== Putative exported peptide YydF (yydF) in Bacillus subtilis ==

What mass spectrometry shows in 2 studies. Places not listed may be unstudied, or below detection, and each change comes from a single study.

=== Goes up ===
  Bacillus subtilis 168 cells grown in LB; transition phase vs late exponential phase, wild type: quantified only in WT transition (n=4)
  pellicle biofilm of Bacillus subtilis NCIB 3610; 20 h vs 8 h of biofilm growth: quantified only in 20 h (n=3)
  pellicle biofilm of Bacillus subtilis NCIB 3610; 32 h vs 8 h of biofilm growth: quantified only in 32 h (n=3)